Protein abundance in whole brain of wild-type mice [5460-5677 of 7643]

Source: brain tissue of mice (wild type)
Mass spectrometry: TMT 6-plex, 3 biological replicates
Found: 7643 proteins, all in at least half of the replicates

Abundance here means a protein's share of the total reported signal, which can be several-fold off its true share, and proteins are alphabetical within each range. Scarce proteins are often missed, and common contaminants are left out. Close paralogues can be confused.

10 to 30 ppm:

| symbol | protein name |
| --- | --- |
| Abca9 | ATP-binding cassette sub-family A member 9 |
| Abhd17a | Alpha/beta hydrolase domain-containing protein 17A |
| Adck4 | AarF domain-containing protein kinase 4 |
| Akap13 | Protein Akap13 |
| Akr1b8 | Aldose reductase-related protein 2 |
| Akr1e2 | 1,5-anhydro-D-fructose reductase |
| Alg9 | Alpha-1,2-mannosyltransferase ALG9 |
| Ankrd54 | Ankyrin repeat domain-containing protein 54 |
| Ano4 | Anoctamin-4 |
| Aoc3 | Amine oxidase [copper-containing] 3 |
| Apoh | Beta-2-glycoprotein 1 |
| Arel1 | Putative uncharacterized protein |
| Arhgap31 | CDC42 GTPase-activating protein |
| Arhgef10l | Rho guanine nucleotide exchange factor 10-like protein |
| As3mt | Arsenite methyltransferase |
| Atg4c | Putative uncharacterized protein |
| Atp6v0a2 | V-type proton ATPase 116 kDa subunit a 2 |
| Atrnl1 | Attractin-like protein 1 |
| Baalc | Brain and acute leukemia cytoplasmic protein |
| Bbox1 | Gamma-butyrobetaine dioxygenase |
| Bicd1 | Protein bicaudal D homolog 1 |
| Bin2 | Bridging integrator 2 |
| Bnip3l | Putative uncharacterized protein |
| Bola1 | BolA-like protein 1 |
| Btrc | F-box/WD repeat-containing protein 1A |
| C1ql3 | Complement C1q-like protein 3 |
| Ca3 | Carbonic anhydrase 3 |
| Ca5b | Carbonic anhydrase 5B, mitochondrial |
| Caap1 | Putative uncharacterized protein |
| Caly | Neuron-specific vesicular protein calcyon |
| Cd2bp2 | MKIAA1178 protein |
| Cd38 | Putative uncharacterized protein |
| Cd63 | Putative uncharacterized protein |
| Cdk12 | Cyclin-dependent kinase 12 |
| Cetn4 | Centrin-4 |
| Cgn | Cingulin |
| Chlsn | Cholesin |
| Clasrp | CLK4-associating serine/arginine rich protein |
| Cldnd1 | Claudin domain-containing protein 1 |
| Clgn | Calmegin |
| Cnn2 | Calponin-2 |
| Col18a1 | Collagen alpha-1(XVIII) chain |
| Commd3 | COMM domain-containing protein 3 |
| Commd4 | COMM domain-containing protein 4 |
| Ctdspl2 | CTD small phosphatase-like protein 2 |
| Cxx1b | CAAX box 1 homolog A (Human) |
| Cybc1 | Cytochrome b-245 chaperone 1 |
| Cyhr1 | Cysteine and histidine-rich protein 1 |
| Dbndd1 | Dysbindin domain-containing protein 1 |
| Dcaf6 | DDB1- and CUL4-associated factor 6 |
| Dchs1 | Protocadherin-16 |
| Decr2 | Putative uncharacterized protein |
| Dhx16 | DEAH (Asp-Glu-Ala-His) box polypeptide 16, isoform CRA_a |
| Dhx32 | Putative pre-mRNA-splicing factor ATP-dependent RNA helicase DHX32 |
| Dpp7 | Dipeptidyl peptidase 2 |
| Dpy19l4 | Probable C-mannosyltransferase DPY19L4 |
| Dr1 | Putative uncharacterized protein |
| Dysf | Dysferlin |
| E130309D14Rik | RIKEN cDNA E130309D14 |
| Eef1akmt2 | EEF1A lysine methyltransferase 2 |
| Eef2k | Eukaryotic elongation factor 2 kinase |
| Ehmt1 | Histone-lysine N-methyltransferase EHMT1 |
| Eif6 | Eukaryotic translation initiation factor 6 |
| Enpp4 | Bis(5'-adenosyl)-triphosphatase enpp4 |
| Epb42 | Protein 4.2 |
| Epn3 | Epsin-3 |
| Ercc2 | General transcription and DNA repair factor IIH helicase subunit XPD |
| Exosc6 | Exosome complex component MTR3 |
| Fads6 | Fatty acid desaturase 6 |
| Fam117b | Protein FAM117B |
| Fdx2 | Ferredoxin-2, mitochondrial |
| Flnc | Filamin-C |
| Gabpa | GA-binding protein alpha chain |
| Glrb | Glycine receptor subunit beta |
| Gng11 | Guanine nucleotide-binding protein G(I)/G(S)/G(O) subunit gamma-11 |
| Gnl2 | Putative uncharacterized protein |
| Gpam | MKIAA1560 protein |
| Gpkow | G-patch domain and KOW motifs-containing protein |
| Gpr162 | Probable G-protein coupled receptor 162 |
| Gpr89 | Golgi pH regulator |
| Gprasp2 | G-protein coupled receptor-associated sorting protein 2 |
| Gprc5b | G protein-coupled receptor family C group 5 member B variant 2 |
| Gps2 | G protein pathway suppressor 2 |
| Hax1 | HCLS1-associated protein X-1 |
| Heatr1 | HEAT repeat containing 1 |
| Heca | Protein Heca |
| Hmgn5 | High mobility group nucleosome-binding domain-containing protein 5 |
| Hook2 | Protein Hook homolog 2 |
| I830012O16Rik | Protein I830012O16Rik |
| Ift70b | Tetratricopeptide repeat protein 30 |
| Ighg2a | Putative uncharacterized protein |
| Ighv1-31 | Protein Ighv1-31 |
| il6st | Interleukin-6 signal transductor |
| Ints10 | Integrator complex subunit 10 |
| Ints12 | Integrator complex subunit 12 |
| IntS13 | Integrator complex subunit 13 |
| Jak2 | Tyrosine-protein kinase JAK2 |
| Jam2 | Junctional adhesion molecule B |
| Kat7 | Histone acetyltransferase KAT7 |
| Kcnq3 | Potassium voltage-gated channel subfamily KQT member 3 |
| Kctd13 | BTB/POZ domain-containing adapter for CUL3-mediated RhoA degradation protein 1 |
| Kpna4 | Putative uncharacterized protein |
| Lgals8 | Galectin |
| Lhpp | Phospholysine phosphohistidine inorganic pyrophosphate phosphatase |
| Lifr | Leukemia inhibitory factor receptor |
| Lpcat3 | Lysophospholipid acyltransferase 5 |
| Lrch3 | Leucine-rich repeat and calponin homology domain-containing protein 3 |
| Lrrc75a | Leucine-rich repeat-containing protein 75A |
| Lrrc8b | Volume-regulated anion channel subunit LRRC8B |
| Lurap1 | MCG19659, isoform CRA_b |
| Man1a2 | Mannosyl-oligosaccharide 1,2-alpha-mannosidase IB |
| Manba | Beta-mannosidase |
| Matn4 | Matrilin-4 |
| Mdga1 | MAM domain-containing glycosylphosphatidylinositol anchor protein 1 |
| Mien1 | Migration and invasion enhancer 1 |
| Minpp1 | Multiple inositol polyphosphate phosphatase 1 |
| mKIAA1021 | MKIAA1021 protein |
| Mmrn2 | Multimerin-2 |
| Mocs2 | Molybdopterin synthase sulfur carrier subunit |
| Mpz | Myelin protein P0 |
| Mrpl20 | Mrpl20 protein |
| Mrpl32 | Large ribosomal subunit protein bL32m |
| Mtrfr | Mitochondrial translation release factor in rescue |
| Mvk | Mevalonate kinase |
| Naglu | Naglu |
| Nelfcd | Negative elongation factor D |
| Nfat5 | Nuclear factor of activated T-cells 5 |
| Nipal3 | NIPA-like protein 3 |
| Nrip2 | Nuclear receptor-interacting protein 2 |
| Pag1 | Phosphoprotein associated with glycosphingolipid-enriched microdomains 1 |
| Palm3 | Paralemmin-3 |
| Papola | Putative uncharacterized protein |
| Patl1 | Protein PAT1 homolog 1 |
| Paxbp1 | PAX3- and PAX7-binding protein 1 |
| Pcdh8 | Protocadherin-8 |
| Pecr | Peroxisomal trans-2-enoyl-CoA reductase |
| Pno1 | RNA-binding protein PNO1 |
| Podxl | Podocalyxin |
| Pon2 | Serum paraoxonase/arylesterase 2 |
| Ppie | Peptidyl-prolyl cis-trans isomerase E |
| Psme3ip1 | PSME3-interacting protein |
| Ptpdc1 | Protein tyrosine phosphatase domain-containing protein 1 |
| Pxk | PX domain-containing protein kinase-like protein |
| Q64730 | Leucocyte common antigen (L-CA) |
| Qsox2 | Sulfhydryl oxidase 2 |
| Rabac1 | Prenylated Rab acceptor protein 1 |
| Radil | Ras-associating and dilute domain-containing protein |
| Rassf8 | Ras association domain-containing protein 8 |
| Rbms3 | RNA-binding motif, single-stranded-interacting protein 3 |
| Rer1 | Protein RER1 |
| Rif1 | Telomere-associated protein RIF1 |
| Rnf113a2 | RING finger protein 113A |
| Ryr3 | Ryanodine receptor 3 |
| Sap130 | Histone deacetylase complex subunit SAP130 |
| Scn9a | Sodium channel protein |
| Sdf2 | Stromal cell derived factor 2 |
| Serhl | Serine hydrolase-like protein |
| Serpinf1 | Pigment epithelium-derived factor |
| Sh2d5 | SH2 domain-containing protein 5 |
| Sigmar1 | Sigma non-opioid intracellular receptor 1 |
| Sin3b | Putative uncharacterized protein |
| Slc25a26 | Mitochondrial S-adenosylmethionine carrier protein |
| Slc30a10 | Calcium/manganese antiporter SLC30A10 |
| Slc6a2 | Sodium-dependent noradrenaline transporter |
| Slc7a10 | Asc-type amino acid transporter 1 |
| Slitrk3 | SLIT and NTRK-like protein 3 |
| Smad3 | Mothers against decapentaplegic homolog 3 |
| Smtn | Smoothelin |
| Sod3 | Superoxide dismutase |
| Spryd7 | SPRY domain-containing protein 7 |
| Srp19 | Signal recognition particle 19 kDa protein |
| Ss18l1 | Calcium-responsive transactivator |
| St7 | Suppressor of tumorigenicity 7 protein |
| Susd5 | Sushi domain containing 5 |
| Taf6 | Transcription initiation factor TFIID subunit 6 |
| Tbc1d19 | Protein Tbc1d19 |
| Tbc1d22a | TBC1 domain family member 22A |
| Tbc1d7 | TBC1 domain family member 7 |
| Tceal1 | Transcription elongation factor A protein-like 1 |
| Tfcp2 | Alpha-globin transcription factor CP2 |
| Thoc7 | THO complex subunit 7 homolog |
| Tmed5 | Transmembrane emp24 protein transport domain containing 5 |
| Tmeff1 | Tomoregulin-1 |
| Tmem245 | Transmembrane protein 245 |
| Tnks | Poly [ADP-ribose] polymerase tankyrase-1 |
| Toe1 | Target of EGR1 protein 1 |
| Tor1a | Torsin family 1, member A (Torsin A), isoform CRA_a |
| Tor1b | Torsin-1B |
| Trak2 | Protein Trak2 |
| Trip4 | Putative uncharacterized protein |
| Trmt112 | Uncharacterized protein |
| Trmu | Mitochondrial tRNA-specific 2-thiouridylase 1 |
| Trp53rk | MCG14605, isoform CRA_c |
| Tsta3 | Tissue specific transplantation antigen P35B |
| Ttc9b | Tetratricopeptide repeat protein 9B |
| Ttll1 | Polyglutamylase complex subunit TTLL1 |
| Tub | Tubby protein |
| Ufm1 | Ubiquitin-fold modifier 1 |
| Usp20 | Ubiquitin carboxyl-terminal hydrolase 20 |
| Usp34 | Ubiquitin carboxyl-terminal hydrolase |
| Vwf | von Willebrand factor |
| Wac | WW domain-containing adapter protein with coiled-coil |
| Wapl | Wings apart-like protein homolog |
| Wbp4 | Putative uncharacterized protein |
| Wdr19 | WD repeat-containing protein 19 |
| Wdr3 | WD repeat-containing protein 3 |
| Wdr36 | Protein Wdr36 |
| Wdsub1 | WD repeat, SAM and U-box domain-containing protein 1 |
| Whr1 | Winged helix repair factor 1 |
| Wwp2 | E3 ubiquitin-protein ligase |
| Xylb | Xylulose kinase |
| Zc3h11a | Putative uncharacterized protein |
| Zdhhc8 | Palmitoyltransferase |
| Zfyve21 | Zinc finger FYVE domain-containing protein 21 |
| Zfyve9 | Zinc finger FYVE domain-containing protein |
| Zgpat | Zinc finger CCCH-type with G patch domain-containing protein |
| Znf281 | Zinc finger protein 281 |
| Znf512b | MCG140111, isoform CRA_b |